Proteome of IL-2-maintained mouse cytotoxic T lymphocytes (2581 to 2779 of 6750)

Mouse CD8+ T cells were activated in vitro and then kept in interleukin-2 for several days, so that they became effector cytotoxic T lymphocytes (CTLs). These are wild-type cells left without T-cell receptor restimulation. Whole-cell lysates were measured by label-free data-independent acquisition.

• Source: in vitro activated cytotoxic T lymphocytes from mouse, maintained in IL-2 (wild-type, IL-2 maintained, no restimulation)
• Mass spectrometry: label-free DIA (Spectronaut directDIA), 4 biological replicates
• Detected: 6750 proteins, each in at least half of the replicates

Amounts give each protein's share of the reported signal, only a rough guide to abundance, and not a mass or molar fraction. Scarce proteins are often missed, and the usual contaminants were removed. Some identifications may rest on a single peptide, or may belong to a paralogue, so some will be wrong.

symbol,protein id,protein,abundance (ppm)
Plcl2,Q8K394,Inactive phospholipase C-like protein 2,25
Rab3gap2,Q8BMG7,Rab3 GTPase-activating protein non-catalytic subunit,25
Snx12,O70493,Sorting nexin-12,25
Ddx51,Q6P9R1,ATP-dependent RNA helicase DDX51,25
Rasa1,E9PYG6,Ras GTPase-activating protein 1,25
Dynlrb1,P62627,Dynein light chain roadblock-type 1,25
Pask,Q8CEE6,PAS domain-containing serine/threonine-protein kinase,25
Cd8a,P01731,T-cell surface glycoprotein CD8 alpha chain,25
Trmt6,Q8CE96,tRNA (adenine(58)-N(1))-methyltransferase non-catalytic subunit TRM6,25
Tfb1m,Q8JZM0,"Dimethyladenosine transferase 1, mitochondrial",25
Thoc3,Q8VE80,THO complex subunit 3,25
Ndufb11,O09111,"NADH dehydrogenase [ubiquinone] 1 beta subcomplex subunit 11, mitochondrial",25
Arpc1a,Q9R0Q6,Actin-related protein 2/3 complex subunit 1A,25
Actr1b,Q8R5C5,Beta-centractin,25
Phpt1,Q9DAK9,14 kDa phosphohistidine phosphatase,25
Sh3bgrl,Q9JJU8,Adapter Sh3bgrl,25
Hip1r,Q9JKY5,Huntingtin-interacting protein 1-related protein,25
Rbl1,Q64701,Retinoblastoma-like protein 1,25
Imp4,Q8VHZ7,U3 small nucleolar ribonucleoprotein protein IMP4,25
Bri3bp,Q8BXV2,BRI3-binding protein,25
Apip,Q9WVQ5,Methylthioribulose-1-phosphate dehydratase,25
Clybl,Q8R4N0,"Citramalyl-CoA lyase, mitochondrial",25
Ctu2,Q3U308,Cytoplasmic tRNA 2-thiolation protein 2,25
Tle3,Q08122,Transducin-like enhancer protein 3,25
Urb2,E9Q7L1,URB2 ribosome biogenesis 2 homolog (S. cerevisiae),25
Ccs,Q9WU84,Copper chaperone for superoxide dismutase,25
Irf3,P70671,Interferon regulatory factor 3,25
Rnaseh2c,Q9CQ18,Ribonuclease H2 subunit C,25
Tars3,Q8BLY2,"Threonine--tRNA ligase 2, cytoplasmic",25
Ndufaf1,Q9CWX2,"Complex I intermediate-associated protein 30, mitochondrial",25
Tgfb1,P04202,Transforming growth factor beta-1 proprotein,25
Eef1akmt2,Q9D853,EEF1A lysine methyltransferase 2,25
Smc5,Q8CG46,Structural maintenance of chromosomes protein 5,25
Naa40,Q8VE10,N-alpha-acetyltransferase 40,25
Pdk1,Q8BFP9,"[Pyruvate dehydrogenase (acetyl-transferring)] kinase isozyme 1, mitochondrial",25
Ldlr,P35951,Low-density lipoprotein receptor,25
Map2k4,P47809,Dual specificity mitogen-activated protein kinase kinase 4,25
Rrp7a,Q9D1C9,Ribosomal RNA-processing protein 7 homolog A,25
Exoc3,Q6KAR6,Exocyst complex component 3,25
Edc3,Q8K2D3,Enhancer of mRNA-decapping protein 3,25
Stat5a,P42230,Signal transducer and activator of transcription 5A,25
Slc15a4,Q91W98,Solute carrier family 15 member 4,25
Thoc5,Q8BKT7,THO complex subunit 5 homolog,25
Adpgk,Q8VDL4,ADP-dependent glucokinase,25
Gimap8,Q75N62,GTPase IMAP family member 8,24
Hmgn5,Q9JL35,High mobility group nucleosome-binding domain-containing protein 5,24
Ctss,O70370,Cathepsin S,24
Pom121,Q8K3Z9,Nuclear envelope pore membrane protein POM 121,24
Cr1l,Q64735,Complement component receptor 1-like protein,24
Otud4,B2RRE7,OTU domain-containing protein 4,24
Rab35,Q6PHN9,Ras-related protein Rab-35,24
Ddx52,Q8K301,Probable ATP-dependent RNA helicase DDX52,24
Ddx49,Q4FZF3,Probable ATP-dependent RNA helicase DDX49,24
Mtpn,P62774,Myotrophin,24
Rragc,Q99K70,Ras-related GTP-binding protein C,24
Nrm,Q8VC65,Nurim,24
Akr1c13,Q8VC28,Aldo-keto reductase family 1 member C13,24
Rabgap1,A2AWA9,Rab GTPase-activating protein 1,24
Trim16,Q99PP9,Tripartite motif-containing protein 16,24
Lnpk,Q7TQ95,Endoplasmic reticulum junction formation protein lunapark,24
IntS13,Q8QZV7,Integrator complex subunit 13,24
Ubqln2,Q9QZM0,Ubiquilin-2,24
Eif1a,Q60872,Eukaryotic translation initiation factor 1A,24
Vma22,Q8VE99,Vacuolar ATPase assembly protein VMA22,24
Cwc27,Q3TKY6,Spliceosome-associated protein CWC27 homolog,24
Zc3h4,Q6ZPZ3,Zinc finger CCCH domain-containing protein 4,24
Tubal3,Q3UX10,Tubulin alpha chain-like 3,24
Selenof,Q9ERR7,Selenoprotein F,24
Serpine2,Q07235,Glia-derived nexin,24
Amdhd2,Q8JZV7,N-acetylglucosamine-6-phosphate deacetylase,24
Nfatc1,O88942,"Nuclear factor of activated T-cells, cytoplasmic 1",24
Hip1,Q8VD75,Huntingtin-interacting protein 1,24
Mtx2,O88441,Metaxin-2,24
Fat3,Q8BNA6,Protocadherin Fat 3,24
Dennd2d,Q91VV4,DENN domain-containing protein 2D,24
Ppp1r14b,Q62084,Protein phosphatase 1 regulatory subunit 14B,24
Vps13c,Q8BX70,Intermembrane lipid transfer protein VPS13C,24
Card11,Q8CIS0,Caspase recruitment domain-containing protein 11,24
Ppil2,Q9D787,RING-type E3 ubiquitin-protein ligase PPIL2,24
Mrpl37,Q921S7,Large ribosomal subunit protein mL37,24
Ppt1,O88531,Palmitoyl-protein thioesterase 1,24
Nck1,Q99M51,SH2/SH3 adapter protein Nck1,24
Kif19,Q99PT9,Kinesin-like protein KIF19,24
Dera,Q91YP3,Deoxyribose-phosphate aldolase,24
Chchd2,Q9D1L0,Coiled-coil-helix-coiled-coil-helix domain-containing protein 2,24
Ptgr3,Q8BGC4,Prostaglandin reductase-3,24
Mbd3,Q9Z2D8,Methyl-CpG-binding domain protein 3,24
Brd2,Q7JJ13,Bromodomain-containing protein 2,24
Gnpnat1,Q9JK38,Glucosamine 6-phosphate N-acetyltransferase,24
Ncbp3,Q8BZR9,Nuclear cap-binding protein subunit 3,24
Gbp2,Q9Z0E6,Guanylate-binding protein 2,23
Naxe,Q8K4Z3,NAD(P)H-hydrate epimerase,23
Rbm6,S4R1W5,RNA binding motif protein 6,23
Flnb,Q80X90,Filamin-B,23
Ccdc22,Q9JIG7,Coiled-coil domain-containing protein 22,23
Ptpn22,P29352,Tyrosine-protein phosphatase non-receptor type 22,23
Nbn,Q9R207,Nibrin,23
Mrps30,Q9D0G0,Large ribosomal subunit protein mL65,23
Uck2,Q99PM9,Uridine-cytidine kinase 2,23
Slc4a1ap,E9PX68,"Solute carrier family 4 (anion exchanger), member 1, adaptor protein",23
Elf1,Q60775,ETS-related transcription factor Elf-1,23
Bicd2,Q921C5,Protein bicaudal D homolog 2,23
Dcaf8,Q8N7N5,DDB1- and CUL4-associated factor 8,23
Rbms1,Q91W59,"RNA-binding motif, single-stranded-interacting protein 1",23
Samsn1,P57725,SAM domain-containing protein SAMSN-1,23
Tbk1,Q9WUN2,Serine/threonine-protein kinase TBK1,23
H6pd,Q8CFX1,GDH/6PGL endoplasmic bifunctional protein,23
Rabep2,Q91WG2,Rab GTPase-binding effector protein 2,23
Wdr76,A6PWY4,WD repeat-containing protein 76,23
Magt1,Q9CQY5,Dolichyl-diphosphooligosaccharide--protein glycosyltransferase subunit MAGT1,23
Dctn4,Q8CBY8,Dynactin subunit 4,23
Mtx1,P47802,Metaxin-1,23
Haus6,Q6NV99,"HAUS augmin-like complex, subunit 6",23
Cep97,Q9CZ62,Centrosomal protein of 97 kDa,23
Prkch,P23298,Protein kinase C eta type,23
Dnaja3,Q99M87,"DnaJ homolog subfamily A member 3, mitochondrial",23
Mrps22,Q9CXW2,Small ribosomal subunit protein mS22,23
Nit2,Q9JHW2,Omega-amidase NIT2,23
Uqcr10,Q8R1I1,Cytochrome b-c1 complex subunit 9,23
Cmtm7,Q9ESD6,CKLF-like MARVEL transmembrane domain-containing protein 7,23
Grk6,O70293,G protein-coupled receptor kinase 6,23
Snf8,Q9CZ28,Vacuolar-sorting protein SNF8,23
Pitpnc1,Q8K4R4,Cytoplasmic phosphatidylinositol transfer protein 1,23
Ube2c,Q9D1C1,Ubiquitin-conjugating enzyme E2 C,23
Drap1,Q9D6N5,Dr1-associated corepressor,23
Hddc2,Q3SXD3,5'-deoxynucleotidase HDDC2,23
Rab3d,P35276,Ras-related protein Rab-3D,23
Trir,Q9D735,Telomerase RNA component interacting RNase,23
Ptrh2,Q8R2Y8,"Peptidyl-tRNA hydrolase 2, mitochondrial",23
Focad,A2AKG8,Focadhesin,23
Lat,O54957,Linker for activation of T-cells family member 1,23
Anapc4,Q91W96,Anaphase-promoting complex subunit 4,23
Nol8,Q3UHX0,Nucleolar protein 8,23
Rprd2,Q6NXI6,Regulation of nuclear pre-mRNA domain-containing protein 2,23
Lsg1,Q3UM18,Large subunit GTPase 1 homolog,23
Pum2,Q80U58,Pumilio homolog 2,23
Cpsf7,Q8BTV2,Cleavage and polyadenylation specificity factor subunit 7,23
Arhgap9,Q1HDU4,ArhGAP9,23
Dhcr7,O88455,7-dehydrocholesterol reductase,23
Mtor,Q9JLN9,Serine/threonine-protein kinase mTOR,23
Kpna6,O35345,Importin subunit alpha-7,23
Degs1,O09005,Sphingolipid delta(4)-desaturase DES1,23
Golga2,Q921M4,Golgin subfamily A member 2,23
Tor1a,Q9ER39,Torsin-1A,23
Cers2,Q924Z4,Ceramide synthase 2,23
Fndc3a,Q8BX90,Fibronectin type-III domain-containing protein 3A,23
Asah1,Q9WV54,Acid ceramidase,23
Map3k1,P53349,Mitogen-activated protein kinase kinase kinase 1,23
Wdr6,Q99ME2,tRNA (34-2'-O)-methyltransferase regulator WDR6,23
Gpkow,Q56A08,G-patch domain and KOW motifs-containing protein,23
Gtf2e2,Q9D902,General transcription factor IIE subunit 2,22
Trappc6b,Q9D289,Trafficking protein particle complex subunit 6B,22
Arhgap17,Q3UIA2,Rho GTPase-activating protein 17,22
Retreg1,Q8VE91,Reticulophagy regulator 1,22
Dctn3,Q9Z0Y1,Dynactin subunit 3,22
Slc39a8,Q91W10,Metal cation symporter ZIP8,22
Fnbp4,Q6ZQ03,Formin-binding protein 4,22
Cd2ap,Q9JLQ0,CD2-associated protein,22
Utp3,Q9JI13,Something about silencing protein 10,22
Bccip,Q9CWI3,BRCA2 and CDKN1A-interacting protein,22
Acy1,Q99JW2,Aminoacylase-1,22
Emc7,Q9EP72,Endoplasmic reticulum membrane protein complex subunit 7,22
Pctp,P53808,Phosphatidylcholine transfer protein,22
Slc25a20,Q9Z2Z6,Mitochondrial carnitine/acylcarnitine carrier protein,22
Yars2,Q8BYL4,"Tyrosine--tRNA ligase, mitochondrial",22
Camk2d,Q6PHZ2,Calcium/calmodulin-dependent protein kinase type II subunit delta,22
Galnt1,O08912,Polypeptide N-acetylgalactosaminyltransferase 1,22
Virma,A2AIV2,Protein virilizer homolog,22
Dap3,Q9ER88,Small ribosomal subunit protein mS29,22
Txndc9,Q9CQ79,Thioredoxin domain-containing protein 9,22
Klc1,O88447,Kinesin light chain 1,22
Rnf126,Q91YL2,E3 ubiquitin-protein ligase RNF126,22
Casd1,Q7TN73,N-acetylneuraminate (7)9-O-acetyltransferase,22
Bcl11b,Q99PV8,B-cell lymphoma/leukemia 11B,22
Gatd3,Q9D172,"Glutamine amidotransferase-like class 1 domain-containing protein 3, mitochondrial",22
Mettl26,Q9DCS2,Methyltransferase-like 26,22
Asf1b,Q9DAP7,Histone chaperone ASF1B,22
Zbtb8os,Q505B7,Protein archease,22
Sar1a,P36536,Small COPII coat GTPase SAR1A,22
Ppp1r10,Q80W00,Serine/threonine-protein phosphatase 1 regulatory subunit 10,22
Dnmt3a,O88508,DNA (cytosine-5)-methyltransferase 3A,22
Psap,Q61207,Prosaposin,22
Rock2,P70336,Rho-associated protein kinase 2,22
Dhrs7,Q9CXR1,Dehydrogenase/reductase SDR family member 7,22
Adgre5,Q9Z0M6,Adhesion G protein-coupled receptor E5,22
Mettl16,Q9CQG2,RNA N(6)-adenosine-methyltransferase METTL16,22
Xdh,Q00519,Xanthine dehydrogenase/oxidase,22
Sec24a,Q3U2P1,Protein transport protein Sec24A,22
Pdpk1,Q9Z2A0,3-phosphoinositide-dependent protein kinase 1,22
Ccm2,Q8K2Y9,Cerebral cavernous malformations protein 2 homolog,22
Tmem14c,Q9CQN6,Transmembrane protein 14C,22
Smg1,Q8BKX6,Serine/threonine-protein kinase SMG1,22
Ogfod1,Q3U0K8,Prolyl 3-hydroxylase OGFOD1,22
Tram1,Q91V04,Translocating chain-associated membrane protein 1,22
Arf4,P61750,ADP-ribosylation factor 4,22
Kif23,E9Q5G3,Kinesin-like protein KIF23,22
Mfap1a/Mfap1b,C0HKD8,Microfibrillar-associated protein 1A,22
Cyth4,Q80YW0,Cytohesin-4,22
Abcc1,O35379,Multidrug resistance-associated protein 1,22